# MRPS11, mitochondrial ribosomal protein S11 in Equus caballus

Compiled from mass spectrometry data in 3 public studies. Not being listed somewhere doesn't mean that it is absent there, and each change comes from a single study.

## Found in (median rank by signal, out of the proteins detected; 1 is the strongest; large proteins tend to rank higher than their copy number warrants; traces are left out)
left atrium  #1000 of 3100 (3 studies, 880 to 2200)
left ventricle  #1700 of 3600 (2 studies, 1100 to 2400)
right atrium  #1900 of 3900 (2 studies, 1200 to 2500)
right ventricle  #2600 of 4600 (1 study)